Title: Atg5 – Autophagy protein 5 in Mus musculus

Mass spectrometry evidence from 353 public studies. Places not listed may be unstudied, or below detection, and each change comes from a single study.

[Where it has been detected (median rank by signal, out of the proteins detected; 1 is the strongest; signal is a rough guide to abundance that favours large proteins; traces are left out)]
  germinal vesicle oocytes — no. 440 of 3800 (2 studies, 430 to 450)
  late 2-cell embryo — no. 600 of 5200 (2 studies, 550 to 640)
  full-grown oocytes — no. 480 of 3200 (2 studies, 470 to 480)
  MII oocytes — no. 520 of 3800 (4 studies, 450 to 670)
  late 1-cell embryo — no. 660 of 5200 (2 studies, 600 to 730)
  2-cell embryo — no. 410 of 1800 (2 studies, 370 to 450)
  oocytes and preimplantation embryos — no. 510 of 2600 (1 study)
  4-cell embryo — no. 420 of 1700 (4 studies, 300 to 610)
  1-cell embryo — no. 460 of 2000 (2 studies, 410 to 510)
  metaphase II oocytes — no. 420 of 1600 (1 study)
  8-cell embryo — no. 490 of 1900 (4 studies, 310 to 750)
  MIN6 cells — no. 1200 of 8300 (1 study)
  morula — no. 670 of 2400 (4 studies, 480 to 900)
  primary neurons — no. 1300 of 9200 (1 study)
  oocytes — no. 780 of 2800 (6 studies, 340 to 2200)
  peritoneal macrophages — no. 1800 of 6800 (1 study)
  mini-oocytes — no. 1800 of 6000 (1 study)
  cultured microglia — no. 2000 of 7000 (1 study)
  N9 microglia — no. 2100 of 6300 (1 study)
  immortalized macrophages — no. 1800 of 4900 (1 study)
  astrocytes — no. 2200 of 6800 (2 studies, 2100 to 2300)
  spleen T cells — no. 1500 of 3300 (1 study)
  pancreatic cancer organoids — no. 1900 of 5100 (1 study)
  bone marrow-derived dendritic cells (Mus musculus with Murine coronavirus) — no. 1400 of 2600 (1 study)
  spermatocytes — no. 2300 of 7000 (1 study)
  NSC-34 cells — no. 2200 of 6300 (1 study)
  spermatogonia — no. 2500 of 7300 (1 study)
  glomeruli — no. 2800 of 9700 (1 study)
  hepatoma cells — no. 2800 of 8600 (1 study)
  splenic red pulp macrophages — no. 2400 of 6400 (1 study)
  posterior presomitic mesoderm — no. 2600 of 7400 (1 study)
  bone marrow-derived dendritic cells — no. 1500 of 2600 (1 study)
  anterior presomitic mesoderm — no. 2700 of 7500 (1 study)
  IMG microglial cells — no. 2800 of 7700 (2 studies, 2100 to 3400)
  colon — no. 2800 of 8200 (4 studies, 1400 to 5000)
  sciatic nerve — no. 2500 of 6400 (5 studies, 1900 to 3000)
  blastocyst — no. 2100 of 4200 (3 studies, 1100 to 2100)
  neural progenitor cells — no. 2700 of 6300 (1 study)
  pancreas — no. 2900 of 7400 (2 studies, 2800 to 3000)
  cortical thymic epithelial cells — no. 1800 of 2900 (1 study)
  cortical astrocytes — no. 2800 of 6500 (1 study)
  bone marrow-derived macrophages — no. 2800 of 6300 (6 studies, 2100 to 3600)
  spinal cord macrophages — no. 3200 of 8400 (1 study)
  prefrontal cortex — no. 2800 of 6200 (3 studies, 2700 to 3000)
  Hepa 1-6 cells — no. 2800 of 6100 (2 studies, 2100 to 3400)
  pancreatic islets — no. 3000 of 7200 (4 studies, 2500 to 4400)
  hypothalamus — no. 2900 of 6700 (4 studies, 2000 to 4200)
  immortalized bone marrow-derived macrophages — no. 2500 of 4800 (4 studies, 1200 to 3500)
  Paneth cells — no. 2400 of 4600 (1 study)
  somites — no. 3100 of 7500 (1 study)
  primary hepatocytes — no. 2500 of 4900 (2 studies, 2100 to 3000)
  C2C12 cells — no. 2800 of 6100 (2 studies, 2700 to 3000)
  embryonic cerebral cortex — no. 2900 of 6200 (2 studies, 2200 to 3500)
  midbrain — no. 2600 of 5100 (1 study)
  small cell lung cancer cells — no. 2800 of 5700 (1 study)
  sublingual gland — no. 2300 of 3900 (1 study)
  spinal cord stem cell cultures — no. 3300 of 7700 (1 study)
  Paneth cells (Mus musculus with Salmonella enterica) — no. 2500 of 4600 (1 study)
  liver endothelial cells — no. 2400 of 4100 (1 study)
  B16-F10 cells — no. 3200 of 7400 (1 study)
  B cells — no. 3100 of 6800 (2 studies, 3000 to 3300)
  ML-1 cells — no. 3200 of 7000 (1 study)
  peripheral nerve — no. 2000 of 2900 (1 study)
  CD4+ T cells — no. 3100 of 6600 (6 studies, 2500 to 4500)
  hippocampal neurons — no. 3300 of 7300 (2 studies, 2600 to 3900)
  bone marrow neutrophils — no. 2500 of 4200 (1 study)
  lymph node T cells — no. 3200 of 7000 (1 study)
  podocytes — no. 3300 of 7400 (1 study)
  macrophages — no. 2800 of 5500 (2 studies, 2300 to 3300)
  mIMCD3 cells — no. 2800 of 5400 (1 study)
  skeletal muscle — no. 3300 of 7500 (2 studies, 2900 to 3800)
  lung neutrophils — no. 2400 of 4000 (2 studies, 2200 to 2600)
  epididymal white adipose tissue — no. 3200 of 6700 (2 studies, 2800 to 3600)
  small intestine — no. 3200 of 6900 (1 study)
  microglia — no. 3100 of 6300 (7 studies, 2800 to 4000)
  submandibular gland — no. 2400 of 3900 (1 study)
  BV-2 cells — no. 3100 of 6200 (3 studies, 2100 to 4200)
  activated splenocytes — no. 2800 of 5000 (1 study)
  Neuro-2a cells — no. 3300 of 7200 (2 studies, 3000 to 3700)
  hippocampus — no. 2800 of 5000 (23 studies, middle half 2400 to 3100)
  intestine — no. 3500 of 7800 (2 studies, 2500 to 4500)
  corpus callosum — no. 2800 of 5100 (2 studies, 2700 to 3000)
  preosteoclasts — no. 3000 of 5600 (1 study)
  naive CD8+ T cells — no. 2700 of 4700 (2 studies, 2200 to 3300)
  cerebellum — no. 3300 of 6900 (3 studies, 2900 to 4600)
  cerebral cortex — no. 3300 of 6700 (8 studies, middle half 2900 to 3800)
  CLU177 cells — no. 2600 of 4100 (1 study)
  T cells — no. 3200 of 6100 (3 studies, 2000 to 3400)
  paw skin — no. 3400 of 6900 (2 studies, 3300 to 3400)
  subcutaneous adipose tissue — no. 3800 of 8700 (1 study)
  fibroblasts — no. 3700 of 7900 (1 study)
  nucleus accumbens — no. 3000 of 5400 (1 study)
  visceral adipose tissue — no. 3900 of 8700 (1 study)
  kidney tubules — no. 3300 of 6600 (1 study)
  iKras PDAC cells — no. 3000 of 5100 (1 study)
  lung fibroblasts — no. 3500 of 7100 (1 study)
  GT1-7 cells — no. 2500 of 3700 (1 study)
  brain — no. 3200 of 6100 (23 studies, middle half 2900 to 3600)
  reprogrammed hepatocytes — no. 2600 of 3800 (1 study)
  spleen — no. 3500 of 7000 (8 studies, middle half 3000 to 4000)
  gonadal adipose tissue — no. 3400 of 6400 (1 study)
  round spermatids — no. 3300 of 6100 (2 studies)
  retina — no. 3400 of 6700 (4 studies, 3200 to 4000)
  pluripotent stem cells — no. 3500 of 7000 (1 study)
  gastric epithelial cells — no. 2800 of 4400 (1 study)
  striatum — no. 3300 of 6100 (6 studies, 2500 to 3900)
  gastruloids — no. 3000 of 5000 (1 study)
  neural retina — no. 3400 of 6200 (2 studies, 3200 to 3500)
  brain endothelial cells — no. 3200 of 5500 (3 studies, 2400 to 3200)
  dorsal root ganglion — no. 3800 of 7900 (3 studies, 2400 to 4900)
  kidney glomerulus — no. 4000 of 8800 (1 study)
  large intestine — no. 3700 of 7300 (1 study)
  cardiomyocytes — no. 3300 of 5800 (2 studies, 3100 to 3500)
  liver — no. 3300 of 5900 (41 studies, middle half 2800 to 3600)
  AML12 cells — no. 3200 of 5600 (2 studies, 2300 to 4200)
  alveolar macrophages — no. 2800 of 4000 (1 study)
  liver sinusoidal endothelial cells — no. 3500 of 6500 (1 study)
  pericytes — no. 3100 of 5000 (1 study)
  cytotoxic T cells — no. 3600 of 6700 (4 studies, 3200 to 4300)
  stomach — no. 3800 of 7700 (3 studies, 3200 to 4100)
  thalamus — no. 4100 of 8800 (1 study)
  spleen B cells — no. 3400 of 5900 (2 studies, 2800 to 3900)
  embryonic fibroblasts — no. 3600 of 6800 (14 studies, middle half 3300 to 4100)
  thymus — no. 3900 of 7800 (3 studies, 2300 to 4000)
  embryonic stem cells — no. 3300 of 5600 (11 studies, middle half 3000 to 3700)
  neuroblastoma tumor — no. 4100 of 8200 (2 studies, 3700 to 4400)
  C2C12 myotubes — no. 3300 of 5300 (2 studies, 2200 to 4400)
  lung — no. 3600 of 6300 (13 studies, middle half 2600 to 4200)
  bEnd.3 cells — no. 3300 of 5300 (2 studies, 2800 to 3700)
  gonadal white adipocytes — no. 3900 of 7600 (1 study)
  γδT17 cells — no. 3500 of 6100 (1 study)
  CD8+ T cells — no. 3800 of 6700 (11 studies, middle half 3100 to 3900)
  marginal zone B cells — no. 3200 of 4900 (1 study)
  splenic marginal zone B cells — no. 3200 of 4900 (1 study)
  Th2 cells — no. 3900 of 7200 (2 studies, 3000 to 4800)
  subcutaneous white adipose tissue — no. 3600 of 6100 (3 studies, 2900 to 3700)
  calvarial osteoblasts — no. 3200 of 4800 (1 study)
  colon epithelial cells — no. 3800 of 6800 (3 studies, 2900 to 5000)
  NIH-3T3 cells — no. 3500 of 5700 (3 studies, 3400 to 4200)
  leukemia stem cells — no. 3600 of 6100 (2 studies, 2100 to 5100)
  cortical neurons — no. 3900 of 6900 (3 studies, 3000 to 4700)
  spinal cord neural stem cells — no. 3400 of 5400 (1 study)
  MH22a cells — no. 3800 of 6300 (1 study)
  ovary — no. 4000 of 6900 (2 studies, 3900 to 4000)
  BMA3.1A7 cells — no. 3600 of 5500 (1 study)
  RAW264.7 cells — no. 3600 of 5500 (2 studies, 3200 to 4000)
  brown adipose tissue — no. 3800 of 6000 (4 studies, 2700 to 3900)
  B16 cells — no. 3700 of 5600 (1 study)
  hepatocytes — no. 4300 of 7600 (3 studies, 1700 to 5400)
  kidney — no. 4000 of 6700 (11 studies, middle half 3200 to 4500)
  activated B cells — no. 4400 of 7800 (2 studies, 4200 to 4600)
  testis — no. 4500 of 7800 (4 studies, 3900 to 5500)
  embryo head — no. 4400 of 7400 (1 study)
  bone marrow — no. 4400 of 7600 (2 studies, 3900 to 4900)
  primary myoblasts — no. 4000 of 6000 (1 study)
  LM3 cells — no. 3900 of 5800 (1 study)
  adipose tissue — no. 4200 of 6500 (1 study)
  heart — no. 4000 of 5900 (6 studies, 2800 to 4800)
  forebrain — no. 4500 of 7600 (1 study)
  MutuDC cells — no. 4200 of 6400 (1 study)
  E0771 cells — no. 4100 of 6000 (1 study)
  pancreatic cancer cells — no. 4500 of 7100 (1 study)
  femur — no. 4300 of 6200 (1 study)
  muscle stem cells — no. 4600 of 6900 (1 study)
  glomerulus — no. 4400 of 6300 (1 study)
  intestinal epithelial cells — no. 4800 of 7300 (1 study)
  blood progenitor cells — no. 5100 of 8300 (1 study)
  thoracic aorta — no. 5200 of 7900 (1 study)
  hippocampal graft (Homo sapiens with Mus musculus) — no. 5200 of 7600 (1 study)

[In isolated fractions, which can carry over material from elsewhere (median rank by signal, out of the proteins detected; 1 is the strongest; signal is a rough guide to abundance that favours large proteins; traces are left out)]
  kidney, nuclear extract — no. 1400 of 7200 (1 study)
  liver, nuclear extract — no. 1500 of 6500 (1 study)
  lung, nuclear extract — no. 1900 of 7400 (1 study)

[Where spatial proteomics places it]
  cytosol — E14TG2a cells
  cytoplasm — liver

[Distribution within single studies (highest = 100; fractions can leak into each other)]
  8-cell embryo 100, 4-cell embryo 95, 2-cell embryo 95, metaphase II oocytes 90, down to blastocyst 23
  4-cell embryo 100, late 2-cell embryo 96, MII oocytes 89, late 1-cell embryo 80, down to blastocyst 26
  cultured microglia 100, BV-2 cells 81, microglia 36
  fractions of neural stem cells: cytosol 100, whole 71, nucleus 26

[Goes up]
  medium conditioned for 24 h by gonadal white adipose tissue adipocytes from high-fat-diet-fed mice; medium from Atg7 knockout adipocytes vs medium from wild type adipocytes, both on high-fat diet: 1.8-fold (n=4)
  mouse HL-1 cardiomyocyte cells; hypoxia (10% O2) 24 h vs normoxia: 3.6-fold (n=3)
  cytoplasmic fraction of livers from 3-month-old C57BL/6 mice; p62 T352A knock-in vs p62 wild type, both with hepatocyte Atg7 knockout: 3-fold
  cultured primary mouse mast cells; IgE and IL-4 vs untreated: 1.6-fold (n=4)
  cultured primary mouse mast cells; IL-4 and IL-33 vs untreated: 2.5-fold (n=4)
  cultured primary mouse mast cells; IgE, IL-4 and IL-33 vs untreated: 2.7-fold (n=4)
  oocytes isolated from mouse ovaries; postnatal day 5 vs day 2: 3.2-fold (n=6)
  oocytes isolated from mouse ovaries; postnatal day 15 vs day 10: 2.1-fold (n=6)
  testes of adult mice; Mov10l1 conditional knockout vs littermate control: 2.2-fold (n=5)

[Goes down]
  primary B cells from mouse lymph nodes; activated vs naive: 1.7-fold (n=3)
  blastocysts from C57BL/6J female x PWK/PhJ male mice, cultured in vitro from 8-cell embryos vs full-grown oocytes of C57BL/6J female mice; blastocyst vs full-grown oocyte: 8-fold (n=2)
  mouse embryonic fibroblasts and early iPSC colonies during reprogramming with Yamanaka factors; CYLD-deficient vs wild-type, day 3 of reprogramming: 1.6-fold (n=3)
  mouse E14Tg2a embryonic stem cells; epiblast-like stem cells (72 h) vs 2iL ground state: 1.8-fold (n=3)
  mouse E14Tg2a embryonic stem cells; 2iL to serum/LIF for 1 day vs 2iL: 1.5-fold (n=3)
  immortalized mouse macrophages (wild type); LPS (6 h) vs untreated: 2.1-fold (n=3)
  immortalized mouse macrophages (wild type); LPS (24 h) vs untreated: 2-fold (n=3)
  immortalized mouse macrophages with CRISPR MARCKS knockout; LPS (6 h) vs untreated, in MARCKS knockout cells: 1.7-fold (n=3)
  immortalized mouse macrophages with CRISPR MARCKS knockout; LPS (24 h) vs untreated, in MARCKS knockout cells: 2-fold (n=3)
  liver of mice; CDAHFD vs regular chow: 1.6-fold (n=6)
  cytoplasmic fraction of livers from 3-month-old C57BL/6 mice; hepatocyte-specific Atg7 knockout vs control: 4-fold
  cytoplasmic fraction of livers from 3-month-old C57BL/6 mice; hepatocyte Atg7 knockout with p62 S351A vs control: 2.6-fold
  lung of mice; Bothrops jararaca venom (3 h) vs saline: quantified only in saline control (n=6)
  oocyte-like cells (mini-oocytes) induced in culture from mouse embryonic stem cells vs fully grown oocytes collected from ovaries of mice; 4F mini-oocytes (day 21) vs in vivo fully grown oocytes: 7.1-fold (n=3)
  oocyte-like cells (mini-oocytes) induced in culture from mouse embryonic stem cells vs fully grown oocytes collected from ovaries of mice; 8F mini-oocytes (day 21) vs in vivo fully grown oocytes: 4.2-fold (n=3)

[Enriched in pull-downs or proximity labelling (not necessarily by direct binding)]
  immunoprecipitates from mouse C2C12 myoblasts transfected with CPEB1 (T171A, S177A)-mVenus; anti-mVenus IP of CPEB1 (T171A, S177A)-mVenus vs IgG control IP: quantified only in Mutant CPEB1 IP (n=2)
  immunoprecipitates from mouse olfactory bulb extract; anti-α1 IP vs anti-Gria2/3 control IP: 3.9-fold (n=4)

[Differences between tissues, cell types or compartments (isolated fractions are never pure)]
  extracellular vesicles from mouse 4T1 breast cancer cells; MoVes vs large EVs: 10-fold lower (n=3)
  Mus musculus; dorsal spinal cord vs dorsal root ganglia: 1.7-fold higher (n=6)
  Mus musculus nuclear extract; lung vs liver, ZT7: 1.6-fold lower (n=3)
  mouse neural stem cells; nucleus vs whole cell input: 2.7-fold lower (n=4)
  mouse neural stem cells; nucleus vs cytosol: 3.8-fold lower (n=4)
  Mus musculus; pDC vs cDC2: 1.8-fold lower (n=4)